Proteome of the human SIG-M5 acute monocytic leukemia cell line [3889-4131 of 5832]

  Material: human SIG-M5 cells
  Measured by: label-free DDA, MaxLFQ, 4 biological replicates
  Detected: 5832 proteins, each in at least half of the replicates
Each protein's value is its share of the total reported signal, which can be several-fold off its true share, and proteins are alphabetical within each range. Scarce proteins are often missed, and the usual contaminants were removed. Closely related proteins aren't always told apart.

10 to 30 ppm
{"Gene": "ABHD16A", "Name": "Phosphatidylserine lipase ABHD16A"}
{"Gene": "ACADS", "Name": "Short-chain specific acyl-CoA dehydrogenase, mitochondrial"}
{"Gene": "ACP3", "Name": "Prostatic acid phosphatase"}
{"Gene": "ALAS1", "Name": "5-aminolevulinate synthase, non-specific, mitochondrial"}
{"Gene": "ALDH5A1", "Name": "Succinate-semialdehyde dehydrogenase, mitochondrial"}
{"Gene": "ANAPC4", "Name": "Anaphase-promoting complex subunit 4"}
{"Gene": "ANKMY2", "Name": "Ankyrin repeat and MYND domain-containing protein 2"}
{"Gene": "ANKRD28", "Name": "Serine/threonine-protein phosphatase 6 regulatory ankyrin repeat subunit A"}
{"Gene": "ANO6", "Name": "Anoctamin-6"}
{"Gene": "AP1G2", "Name": "AP-1 complex subunit gamma-like 2"}
{"Gene": "APTX", "Name": "Aprataxin"}
{"Gene": "ARFIP2", "Name": "Arfaptin-2"}
{"Gene": "ARHGAP25", "Name": "Rho GTPase-activating protein 25"}
{"Gene": "ARID4B", "Name": "AT-rich interactive domain-containing protein 4B"}
{"Gene": "ARL1", "Name": "ADP-ribosylation factor-like protein 1"}
{"Gene": "ARMC10", "Name": "Armadillo repeat-containing protein 10"}
{"Gene": "ATE1", "Name": "Arginyl-tRNA--protein transferase 1"}
{"Gene": "ATP23", "Name": "Mitochondrial inner membrane protease ATP23 homolog"}
{"Gene": "BCKDHB", "Name": "2-oxoisovalerate dehydrogenase subunit beta, mitochondrial"}
{"Gene": "BLTP3A", "Name": "Bridge-like lipid transfer protein family member 3A"}
{"Gene": "BLTP3B", "Name": "Bridge-like lipid transfer protein family member 3B"}
{"Gene": "BOLA3", "Name": "BolA-like protein 3"}
{"Gene": "BRD7", "Name": "Bromodomain-containing protein 7"}
{"Gene": "BUB1", "Name": "Mitotic checkpoint serine/threonine-protein kinase BUB1"}
{"Gene": "BUD13", "Name": "BUD13 homolog"}
{"Gene": "C1orf50", "Name": "Uncharacterized protein C1orf50"}
{"Gene": "CBLL1", "Name": "E3 ubiquitin-protein ligase Hakai"}
{"Gene": "CCDC50", "Name": "Coiled-coil domain-containing protein 50"}
{"Gene": "CCNH", "Name": "Cyclin-H"}
{"Gene": "CCNL1", "Name": "Cyclin-L1"}
{"Gene": "CD36", "Name": "Platelet glycoprotein 4"}
{"Gene": "CDC20", "Name": "Cell division cycle protein 20 homolog"}
{"Gene": "CDC34", "Name": "Ubiquitin-conjugating enzyme E2 R1"}
{"Gene": "CDC42EP3", "Name": "Cdc42 effector protein 3"}
{"Gene": "CDK13", "Name": "Cyclin-dependent kinase 13"}
{"Gene": "CHCHD6", "Name": "MICOS complex subunit MIC25"}
{"Gene": "CIAO2A", "Name": "Cytosolic iron-sulfur assembly component 2A"}
{"Gene": "CIAO3", "Name": "Cytosolic iron-sulfur assembly component 3"}
{"Gene": "CLCC1", "Name": "Chloride channel CLIC-like protein 1"}
{"Gene": "CLN6", "Name": "Ceroid-lipofuscinosis neuronal protein 6"}
{"Gene": "CMC1", "Name": "COX assembly mitochondrial protein homolog"}
{"Gene": "CNOT7", "Name": "CCR4-NOT transcription complex subunit 7"}
{"Gene": "COG6", "Name": "Conserved oligomeric Golgi complex subunit 6"}
{"Gene": "COG7", "Name": "Conserved oligomeric Golgi complex subunit 7"}
{"Gene": "COPS7A", "Name": "COP9 signalosome complex subunit 7a"}
{"Gene": "COQ6", "Name": "Ubiquinone biosynthesis monooxygenase COQ6, mitochondrial"}
{"Gene": "CREB1/CREM", "Name": "Cyclic AMP-responsive element-binding protein 1"}
{"Gene": "CUX1", "Name": "Homeobox protein cut-like 1"}
{"Gene": "CWC25", "Name": "Pre-mRNA-splicing factor CWC25 homolog"}
{"Gene": "DAGLB", "Name": "Diacylglycerol lipase-beta"}
{"Gene": "DCP1B", "Name": "mRNA-decapping enzyme 1B"}
{"Gene": "DDA1", "Name": "DET1- and DDB1-associated protein 1"}
{"Gene": "DDHD2", "Name": "Triacylglycerol hydrolase DDHD2"}
{"Gene": "DOK1", "Name": "Docking protein 1"}
{"Gene": "DPYD", "Name": "Dihydropyrimidine dehydrogenase [NADP(+)]"}
{"Gene": "DSN1", "Name": "Kinetochore-associated protein DSN1 homolog"}
{"Gene": "DUS1L", "Name": "tRNA-dihydrouridine(16/17) synthase [NAD(P)(+)]-like"}
{"Gene": "E2F4", "Name": "Transcription factor E2F4"}
{"Gene": "ECI2", "Name": "Enoyl-CoA delta isomerase 2"}
{"Gene": "EIF1AD", "Name": "Probable RNA-binding protein EIF1AD"}
{"Gene": "EIF2AK4", "Name": "eIF-2-alpha kinase GCN2"}
{"Gene": "ELMOD2", "Name": "ELMO domain-containing protein 2"}
{"Gene": "ELP5", "Name": "Elongator complex protein 5"}
{"Gene": "EMB", "Name": "Embigin"}
{"Gene": "EMC3", "Name": "ER membrane protein complex subunit 3"}
{"Gene": "ERLEC1", "Name": "Endoplasmic reticulum lectin 1"}
{"Gene": "ETNK1", "Name": "Ethanolamine kinase 1"}
{"Gene": "FAM210A", "Name": "Protein FAM210A"}
{"Gene": "FBXO4", "Name": "F-box only protein 4"}
{"Gene": "FCGR1A/FCGR1BP", "Name": "High affinity immunoglobulin gamma Fc receptor I"}
{"Gene": "FKBPL", "Name": "FK506-binding protein-like"}
{"Gene": "FLI1", "Name": "Friend leukemia integration 1 transcription factor"}
{"Gene": "FTSJ1", "Name": "tRNA (cytidine(32)/guanosine(34)-2'-O)-methyltransferase"}
{"Gene": "GABPB1", "Name": "GA-binding protein subunit beta-1"}
{"Gene": "GALM", "Name": "Galactose mutarotase"}
{"Gene": "GCA", "Name": "Grancalcin"}
{"Gene": "GCOM1", "Name": "DNA-directed RNA polymerase II subunit GRINL1A"}
{"Gene": "GDE1", "Name": "Glycerophosphodiester phosphodiesterase 1"}
{"Gene": "GEMIN6", "Name": "Gem-associated protein 6"}
{"Gene": "GFI1", "Name": "Zinc finger protein Gfi-1"}
{"Gene": "GINS2", "Name": "DNA replication complex GINS protein PSF2"}
{"Gene": "GOLGA4", "Name": "Golgin subfamily A member 4"}
{"Gene": "GOLGA5", "Name": "Golgin subfamily A member 5"}
{"Gene": "GOLPH3L", "Name": "Golgi phosphoprotein 3-like"}
{"Gene": "GTF2H1", "Name": "General transcription factor IIH subunit 1"}
{"Gene": "HABP2", "Name": "Factor VII-activating protease"}
{"Gene": "HAUS1", "Name": "HAUS augmin-like complex subunit 1"}
{"Gene": "HDAC3", "Name": "Histone deacetylase 3"}
{"Gene": "HDAC4", "Name": "Histone deacetylase 4"}
{"Gene": "HDAC6", "Name": "Protein deacetylase HDAC6"}
{"Gene": "HEBP1", "Name": "Heme-binding protein 1"}
{"Gene": "HPS6", "Name": "BLOC-2 complex member HPS6"}
{"Gene": "HSD17B8", "Name": "(3R)-3-hydroxyacyl-CoA dehydrogenase"}
{"Gene": "IFT25", "Name": "Intraflagellar transport protein 25 homolog"}
{"Gene": "IL17RA", "Name": "Interleukin-17 receptor A"}
{"Gene": "INSR", "Name": "Insulin receptor"}
{"Gene": "INTS12", "Name": "Integrator complex subunit 12"}
{"Gene": "ISG15", "Name": "Ubiquitin-like protein ISG15"}
{"Gene": "JAK1", "Name": "Tyrosine-protein kinase JAK1"}
{"Gene": "KATNA1", "Name": "Katanin p60 ATPase-containing subunit A1"}
{"Gene": "KDM5C", "Name": "Lysine-specific demethylase 5C"}
{"Gene": "KHDC4", "Name": "KH homology domain-containing protein 4"}
{"Gene": "KHDRBS3", "Name": "KH domain-containing, RNA-binding, signal transduction-associated protein 3"}
{"Gene": "KIN", "Name": "DNA/RNA-binding protein KIN17"}
{"Gene": "L2HGDH", "Name": "L-2-hydroxyglutarate dehydrogenase, mitochondrial"}
{"Gene": "LAMC1", "Name": "Laminin subunit gamma-1"}
{"Gene": "LAMTOR2", "Name": "Ragulator complex protein LAMTOR2"}
{"Gene": "LGALS3", "Name": "Galectin-3"}
{"Gene": "LIN7C", "Name": "Protein lin-7 homolog C"}
{"Gene": "LPCAT3", "Name": "Lysophospholipid acyltransferase 5"}
{"Gene": "LRRC57", "Name": "Leucine-rich repeat-containing protein 57"}
{"Gene": "LRSAM1", "Name": "E3 ubiquitin-protein ligase LRSAM1"}
{"Gene": "LSM1", "Name": "U6 snRNA-associated Sm-like protein LSm1"}
{"Gene": "MAN2A1", "Name": "Alpha-mannosidase 2"}
{"Gene": "MAP1LC3B/MAP1LC3B2", "Name": "Microtubule-associated protein 1 light chain 3 beta"}
{"Gene": "MAP3K20", "Name": "Mitogen-activated protein kinase kinase kinase 20"}
{"Gene": "MBD2", "Name": "Methyl-CpG-binding domain protein 2"}
{"Gene": "MCAT", "Name": "Malonyl-CoA-acyl carrier protein transacylase, mitochondrial"}
{"Gene": "MECR", "Name": "Enoyl-[acyl-carrier-protein] reductase, mitochondrial"}
{"Gene": "MED17", "Name": "Mediator of RNA polymerase II transcription subunit 17"}
{"Gene": "MED4", "Name": "Mediator of RNA polymerase II transcription subunit 4"}
{"Gene": "METTL14", "Name": "N(6)-adenosine-methyltransferase non-catalytic subunit METTL14"}
{"Gene": "METTL2B/METTL2A", "Name": "tRNA N(3)-cytidine methyltransferase METTL2B"}
{"Gene": "MGAT1", "Name": "Alpha-1,3-mannosyl-glycoprotein 2-beta-N-acetylglucosaminyltransferase"}
{"Gene": "MGAT2", "Name": "Alpha-1,6-mannosyl-glycoprotein 2-beta-N-acetylglucosaminyltransferase"}
{"Gene": "MGST1", "Name": "Microsomal glutathione S-transferase 1"}
{"Gene": "Mgu", "Name": "Uroporphyrinogen-III synthase"}
{"Gene": "MIS18BP1", "Name": "Mis18-binding protein 1"}
{"Gene": "MOSPD2", "Name": "Motile sperm domain-containing protein 2"}
{"Gene": "MTIF2", "Name": "Translation initiation factor IF-2, mitochondrial"}
{"Gene": "MTRR", "Name": "Methionine synthase reductase"}
{"Gene": "MVD", "Name": "Diphosphomevalonate decarboxylase"}
{"Gene": "NAA20", "Name": "N-alpha-acetyltransferase 20"}
{"Gene": "NAXD", "Name": "ATP-dependent (S)-NAD(P)H-hydrate dehydratase"}
{"Gene": "NBEAL2", "Name": "Neurobeachin-like protein 2"}
{"Gene": "NFKB2", "Name": "Nuclear factor NF-kappa-B p100 subunit"}
{"Gene": "NFYC", "Name": "Nuclear transcription factor Y subunit gamma"}
{"Gene": "NMRAL1", "Name": "NmrA-like family domain-containing protein 1"}
{"Gene": "NSMCE3", "Name": "Non-structural maintenance of chromosomes element 3 homolog"}
{"Gene": "NUDT15", "Name": "Nucleotide triphosphate diphosphatase NUDT15"}
{"Gene": "ORC5", "Name": "Origin recognition complex subunit 5"}
{"Gene": "OSBPL9", "Name": "Oxysterol-binding protein-related protein 9"}
{"Gene": "PAG1", "Name": "Phosphoprotein associated with glycosphingolipid-enriched microdomains 1"}
{"Gene": "PAK1", "Name": "Serine/threonine-protein kinase PAK 1"}
{"Gene": "PCIF1", "Name": "mRNA (2'-O-methyladenosine-N(6)-)-methyltransferase"}
{"Gene": "PHF20L1", "Name": "PHD finger protein 20-like protein 1"}
{"Gene": "PHF8", "Name": "Histone lysine demethylase PHF8"}
{"Gene": "PI4K2A", "Name": "Phosphatidylinositol 4-kinase type 2-alpha"}
{"Gene": "PIAS1", "Name": "E3 SUMO-protein ligase PIAS1"}
{"Gene": "PNKP", "Name": "Bifunctional polynucleotide phosphatase/kinase"}
{"Gene": "POLR2L", "Name": "DNA-directed RNA polymerases I, II, and III subunit RPABC5"}
{"Gene": "POU2F1", "Name": "POU domain, class 2, transcription factor 1"}
{"Gene": "PPCS", "Name": "Phosphopantothenate--cysteine ligase"}
{"Gene": "PPP2R5A", "Name": "Serine/threonine-protein phosphatase 2A 56 kDa regulatory subunit alpha isoform"}
{"Gene": "PPP2R5E", "Name": "Serine/threonine-protein phosphatase 2A 56 kDa regulatory subunit epsilon isoform"}
{"Gene": "PPP3CB", "Name": "Serine/threonine-protein phosphatase 2B catalytic subunit beta isoform"}
{"Gene": "PPP6R2", "Name": "Serine/threonine-protein phosphatase 6 regulatory subunit 2"}
{"Gene": "PRKCB", "Name": "Protein kinase C beta type"}
{"Gene": "PRKCI", "Name": "Protein kinase C iota type"}
{"Gene": "PTGR3", "Name": "Prostaglandin reductase 3"}
{"Gene": "PTPRA", "Name": "Receptor-type tyrosine-protein phosphatase alpha"}
{"Gene": "QRSL1", "Name": "Glutamyl-tRNA(Gln) amidotransferase subunit A, mitochondrial"}
{"Gene": "RAB11B", "Name": "Ras-related protein Rab-11B"}
{"Gene": "RAB8B", "Name": "Ras-related protein Rab-8B"}
{"Gene": "RABGAP1L", "Name": "Rab GTPase-activating protein 1-like"}
{"Gene": "RABGGTB", "Name": "Geranylgeranyl transferase type-2 subunit beta"}
{"Gene": "RALBP1", "Name": "RalA-binding protein 1"}
{"Gene": "RAMAC", "Name": "RNA guanine-N7 methyltransferase activating subunit"}
{"Gene": "RB1CC1", "Name": "RB1-inducible coiled-coil protein 1"}
{"Gene": "RBCK1", "Name": "RanBP-type and C3HC4-type zinc finger-containing protein 1"}
{"Gene": "RBM7", "Name": "RNA-binding protein 7"}
{"Gene": "RCOR3", "Name": "REST corepressor 3"}
{"Gene": "RDH13", "Name": "Retinol dehydrogenase 13"}
{"Gene": "REL", "Name": "Proto-oncogene c-Rel"}
{"Gene": "RFX1", "Name": "MHC class II regulatory factor RFX1"}
{"Gene": "RING1", "Name": "E3 ubiquitin-protein ligase RING1"}
{"Gene": "RIOK2", "Name": "Serine/threonine-protein kinase RIO2"}
{"Gene": "RIPK1", "Name": "Receptor-interacting serine/threonine-protein kinase 1"}
{"Gene": "RMND5A", "Name": "E3 ubiquitin-protein transferase RMND5A"}
{"Gene": "RNASE6", "Name": "Ribonuclease K6"}
{"Gene": "RPUSD3", "Name": "Mitochondrial mRNA pseudouridine synthase RPUSD3"}
{"Gene": "RPUSD4", "Name": "Pseudouridylate synthase RPUSD4, mitochondrial"}
{"Gene": "SAMD1", "Name": "Sterile alpha motif domain-containing protein 1"}
{"Gene": "SAMD9", "Name": "Sterile alpha motif domain-containing protein 9"}
{"Gene": "SAP30", "Name": "Histone deacetylase complex subunit SAP30"}
{"Gene": "SCML2", "Name": "Sex comb on midleg-like protein 2"}
{"Gene": "SETD1A", "Name": "Histone-lysine N-methyltransferase SETD1A"}
{"Gene": "SETD2", "Name": "Histone-lysine N-methyltransferase SETD2"}
{"Gene": "SFT2D2", "Name": "Vesicle transport protein SFT2B"}
{"Gene": "SGPL1", "Name": "Sphingosine-1-phosphate lyase 1"}
{"Gene": "SHKBP1", "Name": "SH3KBP1-binding protein 1"}
{"Gene": "SIL1", "Name": "Nucleotide exchange factor SIL1"}
{"Gene": "SIRT2", "Name": "NAD-dependent protein deacetylase sirtuin-2"}
{"Gene": "SIRT6", "Name": "NAD-dependent protein deacylase sirtuin-6"}
{"Gene": "SLBP", "Name": "Histone RNA hairpin-binding protein"}
{"Gene": "SLC19A1", "Name": "Reduced folate transporter"}
{"Gene": "SLC39A10", "Name": "Zinc transporter ZIP10"}
{"Gene": "SLC39A14", "Name": "Metal cation symporter ZIP14"}
{"Gene": "SLC43A3", "Name": "Equilibrative nucleobase transporter 1"}
{"Gene": "SLMAP", "Name": "Sarcolemmal membrane-associated protein"}
{"Gene": "SMAP1", "Name": "Stromal membrane-associated protein 1"}
{"Gene": "SMARCD1", "Name": "SWI/SNF-related matrix-associated actin-dependent regulator of chromatin subfamily D member 1"}
{"Gene": "SMG7", "Name": "Nonsense-mediated mRNA decay factor SMG7"}
{"Gene": "SMIM12", "Name": "Small integral membrane protein 12"}
{"Gene": "SNIP1", "Name": "Smad nuclear-interacting protein 1"}
{"Gene": "SOAT1", "Name": "Sterol O-acyltransferase 1"}
{"Gene": "STEAP3", "Name": "Metalloreductase STEAP3"}
{"Gene": "STRN3", "Name": "Striatin-3"}
{"Gene": "STX5", "Name": "Syntaxin-5"}
{"Gene": "SYVN1", "Name": "E3 ubiquitin-protein ligase synoviolin"}
{"Gene": "TAF2", "Name": "Transcription initiation factor TFIID subunit 2"}
{"Gene": "TAF6L", "Name": "TAF6-like RNA polymerase II p300/CBP-associated factor-associated factor 65 kDa subunit 6L"}
{"Gene": "TAMM41", "Name": "Phosphatidate cytidylyltransferase, mitochondrial"}
{"Gene": "TARBP2", "Name": "RISC-loading complex subunit TARBP2"}
{"Gene": "TCF25", "Name": "Ribosome quality control complex subunit TCF25"}
{"Gene": "TGS1", "Name": "Trimethylguanosine synthase"}
{"Gene": "THADA", "Name": "tRNA (32-2'-O)-methyltransferase regulator THADA"}
{"Gene": "TIMM29", "Name": "Mitochondrial import inner membrane translocase subunit Tim29"}
{"Gene": "TMEM167A", "Name": "Protein kish-A"}
{"Gene": "TMEM192", "Name": "Transmembrane protein 192"}
{"Gene": "TMT1A", "Name": "Thiol S-methyltransferase TMT1A"}
{"Gene": "TRAM1", "Name": "Translocating chain-associated membrane protein 1"}
{"Gene": "TSC22D4", "Name": "TSC22 domain family protein 4"}
{"Gene": "TTF2", "Name": "Transcription termination factor 2"}
{"Gene": "TTI2", "Name": "TELO2-interacting protein 2"}
{"Gene": "TTK", "Name": "Dual specificity protein kinase TTK"}
{"Gene": "UBE2J1", "Name": "Ubiquitin-conjugating enzyme E2 J1"}
{"Gene": "UBXN6", "Name": "UBX domain-containing protein 6"}
{"Gene": "USE1", "Name": "Vesicle transport protein USE1"}
{"Gene": "USF1", "Name": "Upstream stimulatory factor 1"}
{"Gene": "USP13", "Name": "Ubiquitin carboxyl-terminal hydrolase 13"}
{"Gene": "VMA21", "Name": "Vacuolar ATPase assembly integral membrane protein VMA21"}
{"Gene": "VPS53", "Name": "Vacuolar protein sorting-associated protein 53 homolog"}
{"Gene": "YTHDF1", "Name": "YTH domain-containing family protein 1"}
{"Gene": "ZBTB11", "Name": "Zinc finger and BTB domain-containing protein 11"}
{"Gene": "ZNF106", "Name": "Zinc finger protein 106"}
{"Gene": "ZNF146", "Name": "Zinc finger protein OZF"}
{"Gene": "ZNF22", "Name": "Zinc finger protein 22"}
{"Gene": "ZNF280C", "Name": "Zinc finger protein 280C"}
{"Gene": "ZNF330", "Name": "Zinc finger protein 330"}
{"Gene": "ZNF428", "Name": "Zinc finger protein 428"}
{"Gene": "ZNHIT2", "Name": "Zinc finger HIT domain-containing protein 2"}
{"Gene": "ZWINT", "Name": "Outer kinetochore KNL1 complex subunit ZWINT"}